Gallus gallus CRLF3 – Fibronectin type-III domain-containing protein [F1NLE3]

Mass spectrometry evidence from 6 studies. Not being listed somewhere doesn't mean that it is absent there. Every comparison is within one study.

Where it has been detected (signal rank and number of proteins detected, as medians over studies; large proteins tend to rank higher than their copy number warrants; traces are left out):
DT40 cells | #1100 of 5100 (2 studies, 850 to 1400)
midbrain | #1300 of 5800 (1 study)
bursa of Fabricius (Gallus gallus with Reticuloendotheliosis virus) | #1900 of 5600 (1 study)
chondrogenic micromass culture | #2300 of 5900 (1 study)
liver | #3200 of 5300 (1 study)